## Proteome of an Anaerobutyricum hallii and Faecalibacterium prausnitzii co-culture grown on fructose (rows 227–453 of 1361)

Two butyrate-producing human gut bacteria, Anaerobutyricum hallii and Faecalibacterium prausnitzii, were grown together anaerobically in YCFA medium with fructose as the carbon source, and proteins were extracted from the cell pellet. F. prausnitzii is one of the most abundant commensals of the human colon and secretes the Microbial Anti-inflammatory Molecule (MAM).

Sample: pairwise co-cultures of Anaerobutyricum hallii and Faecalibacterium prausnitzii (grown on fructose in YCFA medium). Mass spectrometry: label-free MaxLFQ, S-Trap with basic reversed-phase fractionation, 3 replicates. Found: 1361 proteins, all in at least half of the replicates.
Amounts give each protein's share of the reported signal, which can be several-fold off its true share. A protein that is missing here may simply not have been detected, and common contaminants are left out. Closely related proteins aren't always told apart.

Gene or accession	Protein	Organism	Abundance (%)
WP_005929296.1	deoxyribose-phosphate aldolase	Faecalibacterium prausnitzii	0.078
WP_096241125.1	50S ribosomal protein L6	Anaerobutyricum hallii	0.077
WP_035394642.1	NTP transferase domain-containing protein	Faecalibacterium prausnitzii	0.077
WP_005931401.1	mannonate dehydratase	Faecalibacterium prausnitzii	0.077
WP_005936494.1	dTDP-4-dehydrorhamnose reductase	Faecalibacterium prausnitzii	0.076
WP_035394155.1	twin-arginine translocation signal domain-containing protein	Faecalibacterium prausnitzii	0.076
WP_005934878.1	RidA family protein	Faecalibacterium prausnitzii	0.076
WP_005932707.1	UDP-N-acetylmuramoyl-L-alanine--D-glutamate ligase	Faecalibacterium prausnitzii	0.075
WP_096241115.1	DNA-directed RNA polymerase subunit alpha	Anaerobutyricum hallii	0.074
WP_096238955.1	butyryl-CoA:acetate CoA-transferase	Anaerobutyricum hallii	0.073
WP_005934703.1	redox-regulated ATPase YchF	Faecalibacterium prausnitzii	0.072
WP_147585100.1	phosphoribosylformylglycinamidine synthase	Faecalibacterium prausnitzii	0.072
WP_035393660.1	FprA family A-type flavoprotein	Faecalibacterium prausnitzii	0.071
WP_035393570.1	UTP--glucose-1-phosphate uridylyltransferase	Faecalibacterium prausnitzii	0.071
WP_099357311.1	FMN-binding protein	Faecalibacterium prausnitzii	0.07
WP_005935280.1	NCS2 family permease	Faecalibacterium prausnitzii	0.07
WP_005931845.1	hypoxanthine phosphoribosyltransferase	Faecalibacterium prausnitzii	0.07
WP_005933122.1	aminopeptidase	Faecalibacterium prausnitzii	0.069
WP_005930411.1	peptide chain release factor 2	Faecalibacterium prausnitzii	0.069
WP_005929284.1	Sapep family Mn(2+)-dependent dipeptidase	Faecalibacterium prausnitzii	0.069
WP_005932199.1	phosphoribosylaminoimidazolecarboxamide formyltransferase	Faecalibacterium prausnitzii	0.069
WP_005935452.1	hypothetical protein	Faecalibacterium prausnitzii	0.068
WP_035393178.1	transketolase	Faecalibacterium prausnitzii	0.067
WP_005934224.1	preprotein translocase subunit YajC	Faecalibacterium prausnitzii	0.067
WP_035395069.1	C69 family dipeptidase	Faecalibacterium prausnitzii	0.066
WP_096241399.1	6,7-dimethyl-8-ribityllumazine synthase	Anaerobutyricum hallii	0.066
WP_005934221.1	tRNA guanosine(34) transglycosylase Tgt	Faecalibacterium prausnitzii	0.065
WP_082210798.1	recombinase RecA	Faecalibacterium prausnitzii	0.065
WP_035394461.1	cell division protein SepF	Faecalibacterium prausnitzii	0.065
WP_005922674.1	hypothetical protein	Faecalibacterium prausnitzii	0.065
WP_005935630.1	hypothetical protein	Faecalibacterium prausnitzii	0.064
WP_005934429.1	N-acetylneuraminate lyase	Faecalibacterium prausnitzii	0.063
WP_005935370.1	lysine--tRNA ligase	Faecalibacterium prausnitzii	0.063
WP_096239362.1	trigger factor	Anaerobutyricum hallii	0.062
WP_005344954.1	30S ribosomal protein S7	Anaerobutyricum hallii	0.062
WP_005934520.1	Fe-S cluster assembly scaffold protein NifU	Faecalibacterium prausnitzii	0.062
WP_035393983.1	hypothetical protein	Faecalibacterium prausnitzii	0.061
WP_097786443.1	2-C-methyl-D-erythritol 2,4-cyclodiphosphate synthase	Faecalibacterium prausnitzii	0.061
WP_005933386.1	adenine phosphoribosyltransferase	Faecalibacterium prausnitzii	0.061
WP_005934834.1	carbohydrate ABC transporter permease	Faecalibacterium prausnitzii	0.061
WP_035394052.1	radical SAM protein	Faecalibacterium prausnitzii	0.061
WP_096241283.1	phosphate acetyltransferase	Anaerobutyricum hallii	0.06
WP_005930383.1	NADPH-dependent glutamate synthase	Faecalibacterium prausnitzii	0.06
WP_005931471.1	tagaturonate reductase	Faecalibacterium prausnitzii	0.06
WP_096239467.1	NADP-specific glutamate dehydrogenase	Anaerobutyricum hallii	0.06
WP_096238934.1	cytidylate kinase-like family protein	Anaerobutyricum hallii	0.06
WP_005933098.1	trigger factor	Faecalibacterium prausnitzii	0.059
WP_005932616.1	glycoside hydrolase family 3 protein	Faecalibacterium prausnitzii	0.059
WP_005931050.1	pyruvate kinase	Faecalibacterium prausnitzii	0.059
WP_035395064.1	malate dehydrogenase	Faecalibacterium prausnitzii	0.059
WP_005932687.1	guanylate kinase	Faecalibacterium prausnitzii	0.059
WP_035393397.1	DegV family protein	Faecalibacterium prausnitzii	0.059
WP_050762810.1	threonine--tRNA ligase	Faecalibacterium prausnitzii	0.058
WP_096239055.1	6-phosphofructokinase	Anaerobutyricum hallii	0.058
WP_005934875.1	ribonuclease Y	Faecalibacterium prausnitzii	0.057
WP_005932123.1	glutamine--fructose-6-phosphate transaminase (isomerizing)	Faecalibacterium prausnitzii	0.057
WP_005928879.1	argininosuccinate synthase	Faecalibacterium prausnitzii	0.057
WP_005931462.1	redoxin domain-containing protein	Faecalibacterium prausnitzii	0.057
WP_035394769.1	histidine--tRNA ligase	Faecalibacterium prausnitzii	0.057
WP_005930010.1	elongation factor 4	Faecalibacterium prausnitzii	0.056
WP_005932200.1	phosphoribosylamine--glycine ligase	Faecalibacterium prausnitzii	0.056
WP_005931895.1	MOSC domain-containing protein	Faecalibacterium prausnitzii	0.056
WP_005932606.1	oleate hydratase	Faecalibacterium prausnitzii	0.056
WP_005934653.1	diguanylate cyclase	Faecalibacterium prausnitzii	0.055
WP_005934476.1	6-phosphofructokinase	Faecalibacterium prausnitzii	0.054
WP_005347536.1	30S ribosomal protein S17	Anaerobutyricum hallii	0.054
WP_005928846.1	glycoside hydrolase family 3 protein	Faecalibacterium prausnitzii	0.054
WP_005928706.1	50S ribosomal protein L11 methyltransferase	Faecalibacterium prausnitzii	0.054
WP_005931305.1	UDP-N-acetylmuramate--L-alanine ligase	Faecalibacterium prausnitzii	0.054
WP_005929208.1	M18 family aminopeptidase	Faecalibacterium prausnitzii	0.054
WP_005933076.1	peptidase T	Faecalibacterium prausnitzii	0.053
WP_035394861.1	hypothetical protein	Faecalibacterium prausnitzii	0.053
WP_035393842.1	ABC transporter ATP-binding protein	Faecalibacterium prausnitzii	0.053
WP_005931511.1	ribose 5-phosphate isomerase B	Faecalibacterium prausnitzii	0.052
WP_002575859.1	hypothetical protein	Faecalibacterium prausnitzii	0.052
WP_005929728.1	asparagine--tRNA ligase	Faecalibacterium prausnitzii	0.052
WP_005933450.1	zinc-ribbon domain-containing protein	Faecalibacterium prausnitzii	0.052
WP_005934814.1	tryptophan--tRNA ligase	Faecalibacterium prausnitzii	0.052
WP_005931780.1	acyl--CoA ligase	Faecalibacterium prausnitzii	0.051
WP_005933125.1	ribosome maturation factor RimP	Faecalibacterium prausnitzii	0.051
WP_005931457.1	APC family permease	Faecalibacterium prausnitzii	0.051
WP_005934842.1	amylosucrase	Faecalibacterium prausnitzii	0.051
WP_005933848.1	Asp23/Gls24 family envelope stress response protein	Faecalibacterium prausnitzii	0.051
WP_005932387.1	hypothetical protein	Faecalibacterium prausnitzii	0.05
WP_005935147.1	RnfABCDGE type electron transport complex subunit D	Faecalibacterium prausnitzii	0.05
WP_005930305.1	1,4-alpha-glucan branching protein GlgB	Faecalibacterium prausnitzii	0.05
WP_005934829.1	outer membrane insertion C- signal	Faecalibacterium prausnitzii	0.05
WP_005931014.1	cytidine deaminase	Faecalibacterium prausnitzii	0.05
WP_005934605.1	pectinesterase	Faecalibacterium prausnitzii	0.049
WP_035393763.1	hypothetical protein	Faecalibacterium prausnitzii	0.049
WP_005928513.1	dipeptide epimerase	Faecalibacterium prausnitzii	0.049
WP_096239564.1	elongation factor G	Anaerobutyricum hallii	0.049
WP_005930969.1	phenylalanine--tRNA ligase subunit beta	Faecalibacterium prausnitzii	0.049
WP_005934249.1	sugar phosphate isomerase/epimerase	Faecalibacterium prausnitzii	0.048
WP_099357184.1	tRNA preQ1(34) S-adenosylmethionine ribosyltransferase-isomerase QueA	Faecalibacterium prausnitzii	0.048
WP_005933369.1	alpha-hydroxy-acid oxidizing protein	Faecalibacterium prausnitzii	0.048
WP_005932253.1	Tat pathway signal sequence	Faecalibacterium prausnitzii	0.048
WP_005935201.1	bifunctional folylpolyglutamate synthase/dihydrofolate synthase	Faecalibacterium prausnitzii	0.048
WP_005344640.1	30S ribosomal protein S9	Anaerobutyricum hallii	0.048
WP_035393384.1	flavodoxin family protein	Faecalibacterium prausnitzii	0.047
WP_005929264.1	HU family DNA-binding protein	Faecalibacterium prausnitzii	0.047
WP_005932189.1	5-(carboxyamino)imidazole ribonucleotide mutase	Faecalibacterium prausnitzii	0.047
WP_005922670.1	hypothetical protein	Faecalibacterium prausnitzii	0.047
WP_096241126.1	30S ribosomal protein S8	Anaerobutyricum hallii	0.047
WP_005932217.1	CdaR family transcriptional regulator	Faecalibacterium prausnitzii	0.046
WP_099357217.1	ABC transporter permease	Faecalibacterium prausnitzii	0.046
WP_005932249.1	ABC transporter ATP-binding protein	Faecalibacterium prausnitzii	0.046
WP_005932968.1	saccharopine dehydrogenase family protein	Faecalibacterium prausnitzii	0.046
WP_005929115.1	DNA topoisomerase (ATP-hydrolyzing) subunit B	Faecalibacterium prausnitzii	0.046
WP_035393344.1	twin-arginine translocation signal domain-containing protein	Faecalibacterium prausnitzii	0.046
WP_005934338.1	aminotransferase class I/II-fold pyridoxal phosphate-dependent enzyme	Faecalibacterium prausnitzii	0.045
WP_099357205.1	1-deoxy-D-xylulose-5-phosphate reductoisomerase	Faecalibacterium prausnitzii	0.045
WP_035394911.1	xanthine phosphoribosyltransferase	Faecalibacterium prausnitzii	0.045
WP_099357345.1	SDR family oxidoreductase	Faecalibacterium prausnitzii	0.045
WP_005929265.1	carbamoyl-phosphate synthase large subunit	Faecalibacterium prausnitzii	0.044
WP_005935295.1	acyl carrier protein	Faecalibacterium prausnitzii	0.043
WP_005929268.1	glutamine-hydrolyzing carbamoyl-phosphate synthase small subunit	Faecalibacterium prausnitzii	0.043
WP_005930972.1	phenylalanine--tRNA ligase subunit alpha	Faecalibacterium prausnitzii	0.043
WP_005933700.1	Asp23/Gls24 family envelope stress response protein	Faecalibacterium prausnitzii	0.043
WP_005933001.1	hypothetical protein	Faecalibacterium prausnitzii	0.043
WP_096239525.1	nickel-dependent lactate racemase	Anaerobutyricum hallii	0.043
WP_035394877.1	twin-arginine translocation signal domain-containing protein	Faecalibacterium prausnitzii	0.043
WP_005933006.1	methionine--tRNA ligase	Faecalibacterium prausnitzii	0.043
WP_005932951.1	ribosome biogenesis GTPase Der	Faecalibacterium prausnitzii	0.043
WP_005936506.1	6-phosphofructokinase	Faecalibacterium prausnitzii	0.043
WP_005932884.1	RdgB/HAM1 family non-canonical purine NTP pyrophosphatase	Faecalibacterium prausnitzii	0.042
WP_021907074.1	BMC domain-containing protein	Anaerobutyricum hallii	0.042
WP_097773188.1	nucleotide exchange factor GrpE	Faecalibacterium prausnitzii	0.042
WP_021908208.1	4Fe-4S dicluster domain-containing protein	Anaerobutyricum hallii	0.042
WP_035393744.1	NAD(P)-dependent glycerol-3-phosphate dehydrogenase	Faecalibacterium prausnitzii	0.042
WP_005930023.1	phosphoglucosamine mutase	Faecalibacterium prausnitzii	0.042
WP_005934972.1	pyruvate formate lyase-activating protein	Faecalibacterium prausnitzii	0.042
WP_082210803.1	PFL family protein	Faecalibacterium prausnitzii	0.042
WP_005934819.1	MFS transporter	Faecalibacterium prausnitzii	0.041
WP_005928410.1	PDZ domain-containing protein	Faecalibacterium prausnitzii	0.041
WP_096239402.1	acetate kinase	Anaerobutyricum hallii	0.041
WP_005932891.1	ribosome silencing factor	Faecalibacterium prausnitzii	0.041
WP_005931857.1	50S ribosomal protein L9	Faecalibacterium prausnitzii	0.041
WP_005929278.1	dihydroorotase	Faecalibacterium prausnitzii	0.041
WP_005935435.1	hypothetical protein	Faecalibacterium prausnitzii	0.04
WP_096240551.1	chaperonin GroEL	Anaerobutyricum hallii	0.04
WP_082210751.1	histidinol-phosphatase HisJ family protein	Faecalibacterium prausnitzii	0.04
WP_005934750.1	flavodoxin	Faecalibacterium prausnitzii	0.04
WP_035394396.1	diaminopimelate decarboxylase	Faecalibacterium prausnitzii	0.039
WP_005935410.1	hypothetical protein	Faecalibacterium prausnitzii	0.039
WP_005935167.1	hypothetical protein	Faecalibacterium prausnitzii	0.039
WP_005931839.1	hypothetical protein	Faecalibacterium prausnitzii	0.039
WP_005934899.1	type I methionyl aminopeptidase	Faecalibacterium prausnitzii	0.038
WP_005932955.1	aminoglycoside phosphotransferase family protein	Faecalibacterium prausnitzii	0.038
WP_005929737.1	hypothetical protein	Faecalibacterium prausnitzii	0.038
WP_097772525.1	30S ribosome-binding factor RbfA	Faecalibacterium prausnitzii	0.038
WP_005929718.1	hypothetical protein	Faecalibacterium prausnitzii	0.038
WP_035393685.1	D-alanine--D-alanine ligase	Faecalibacterium prausnitzii	0.038
WP_035394617.1	RICIN domain-containing protein	Faecalibacterium prausnitzii	0.038
WP_005932693.1	peptide deformylase	Faecalibacterium prausnitzii	0.038
WP_005933151.1	GntR family transcriptional regulator	Faecalibacterium prausnitzii	0.038
WP_005932368.1	methylglyoxal synthase	Faecalibacterium prausnitzii	0.037
WP_005930991.1	thymidine phosphorylase	Faecalibacterium prausnitzii	0.037
WP_099357257.1	dipeptidase B	Faecalibacterium prausnitzii	0.037
WP_005932877.1	Hsp33 family molecular chaperone HslO	Faecalibacterium prausnitzii	0.037
WP_005931044.1	phosphopentomutase	Faecalibacterium prausnitzii	0.037
WP_005934384.1	DNA mismatch repair protein MutS	Faecalibacterium prausnitzii	0.036
WP_005932892.1	leucine--tRNA ligase	Faecalibacterium prausnitzii	0.036
WP_005931966.1	bifunctional 5,10-methylenetetrahydrofolate dehydrogenase/5,10-methenyltetrahydrofolate cyclohydrolase	Faecalibacterium prausnitzii	0.036
WP_005929348.1	ketol-acid reductoisomerase	Faecalibacterium prausnitzii	0.036
WP_005930099.1	cysteine--tRNA ligase	Faecalibacterium prausnitzii	0.036
WP_005929126.1	RNA-binding S4 domain-containing protein	Faecalibacterium prausnitzii	0.036
WP_096240734.1	phosphoribosylformylglycinamidine cyclo-ligase	Anaerobutyricum hallii	0.036
WP_005932908.1	formate--tetrahydrofolate ligase	Faecalibacterium prausnitzii	0.036
WP_097771158.1	ATP-dependent Clp protease ATP-binding subunit ClpX	Faecalibacterium prausnitzii	0.036
WP_005935024.1	hypothetical protein	Faecalibacterium prausnitzii	0.036
WP_005934705.1	5'-methylthioadenosine/adenosylhomocysteine nucleosidase	Faecalibacterium prausnitzii	0.035
WP_005931883.1	NADH:flavin oxidoreductase	Faecalibacterium prausnitzii	0.035
WP_005929111.1	DNA gyrase subunit A	Faecalibacterium prausnitzii	0.035
WP_005934620.1	YggS family pyridoxal phosphate-dependent enzyme	Faecalibacterium prausnitzii	0.035
WP_005934242.1	Gfo/Idh/MocA family oxidoreductase	Faecalibacterium prausnitzii	0.035
WP_005935305.1	nitronate monooxygenase	Faecalibacterium prausnitzii	0.035
WP_005929072.1	magnesium transporter	Faecalibacterium prausnitzii	0.034
WP_096240845.1	4-hydroxy-tetrahydrodipicolinate synthase	Anaerobutyricum hallii	0.034
WP_005932279.1	aldose 1-epimerase family protein	Faecalibacterium prausnitzii	0.034
WP_005934513.1	alpha/beta hydrolase	Faecalibacterium prausnitzii	0.034
WP_005930131.1	SPFH domain-containing protein	Faecalibacterium prausnitzii	0.034
WP_005931904.1	molybdopterin-binding protein	Faecalibacterium prausnitzii	0.034
WP_096239422.1	rubrerythrin family protein	Anaerobutyricum hallii	0.034
WP_005932162.1	HlyD family efflux transporter periplasmic adaptor subunit	Faecalibacterium prausnitzii	0.034
WP_098923798.1	ATP synthase F1 subunit gamma	Faecalibacterium prausnitzii	0.034
WP_005932907.1	hypothetical protein	Faecalibacterium prausnitzii	0.033
WP_005930275.1	F0F1 ATP synthase subunit B	Faecalibacterium prausnitzii	0.033
WP_035395013.1	UDP-N-acetylglucosamine 1-carboxyvinyltransferase	Faecalibacterium prausnitzii	0.033
WP_005929631.1	hypothetical protein	Faecalibacterium prausnitzii	0.033
WP_005931919.1	hypothetical protein	Faecalibacterium prausnitzii	0.033
WP_005934431.1	N-acetylmannosamine-6-phosphate 2-epimerase	Faecalibacterium prausnitzii	0.033
WP_035394613.1	response regulator transcription factor	Faecalibacterium prausnitzii	0.033
WP_096241194.1	pyruvate kinase	Anaerobutyricum hallii	0.032
WP_005932710.1	C1 family peptidase	Faecalibacterium prausnitzii	0.032
WP_005930955.1	transglutaminase domain-containing protein	Faecalibacterium prausnitzii	0.032
WP_005929169.1	16S rRNA (guanine(527)-N(7))-methyltransferase RsmG	Faecalibacterium prausnitzii	0.032
WP_097773091.1	DNA polymerase III subunit beta	Faecalibacterium prausnitzii	0.032
WP_096240966.1	phosphoribosylaminoimidazolesuccinocarboxamide synthase	Anaerobutyricum hallii	0.031
WP_005932320.1	YhcH/YjgK/YiaL family protein	Faecalibacterium prausnitzii	0.031
WP_005930258.1	ATP synthase F1 subunit epsilon	Faecalibacterium prausnitzii	0.031
WP_035394393.1	di-trans,poly-cis-decaprenylcistransferase	Faecalibacterium prausnitzii	0.031
WP_005928429.1	3-deoxy-7-phosphoheptulonate synthase	Faecalibacterium prausnitzii	0.031
WP_005931123.1	sugar transferase	Faecalibacterium prausnitzii	0.03
WP_005931869.1	ribonuclease J	Faecalibacterium prausnitzii	0.03
WP_005934206.1	ACT domain-containing protein	Faecalibacterium prausnitzii	0.03
WP_035394158.1	glycosidase	Faecalibacterium prausnitzii	0.03
WP_005933128.1	YlxR family protein	Faecalibacterium prausnitzii	0.03
WP_005934646.1	twin-arginine translocase TatA/TatE family subunit	Faecalibacterium prausnitzii	0.03
WP_005934701.1	response regulator transcription factor	Faecalibacterium prausnitzii	0.03
WP_005935679.1	glycogen/starch/alpha-glucan family phosphorylase	Faecalibacterium prausnitzii	0.03
WP_005930202.1	RNA polymerase sigma factor	Faecalibacterium prausnitzii	0.03
WP_005929308.1	(d)CMP kinase	Faecalibacterium prausnitzii	0.03
WP_097770603.1	PDZ domain-containing protein	Faecalibacterium prausnitzii	0.029
WP_035394227.1	YicC family protein	Faecalibacterium prausnitzii	0.029
WP_035393574.1	phosphate ABC transporter substrate-binding protein	Faecalibacterium prausnitzii	0.029
WP_005934483.1	DUF1846 domain-containing protein	Faecalibacterium prausnitzii	0.029
WP_005931188.1	preprotein translocase subunit SecE	Faecalibacterium prausnitzii	0.029
WP_035395010.1	DegV family protein	Faecalibacterium prausnitzii	0.029
WP_005929611.1	histidine phosphatase family protein	Faecalibacterium prausnitzii	0.029
WP_005930172.1	hypothetical protein	Faecalibacterium prausnitzii	0.029
WP_005349454.1	glucose-1-phosphate adenylyltransferase	Anaerobutyricum hallii	0.029
WP_035394253.1	amidohydrolase	Faecalibacterium prausnitzii	0.029
WP_005934433.1	lipolytic enzyme, G-D-S-L	Faecalibacterium prausnitzii	0.029
WP_005929272.1	dihydroorotate dehydrogenase	Faecalibacterium prausnitzii	0.029
WP_005935151.1	electron transport complex subunit E	Faecalibacterium prausnitzii	0.029
WP_096240271.1	phosphoribosylformylglycinamidine synthase	Anaerobutyricum hallii	0.028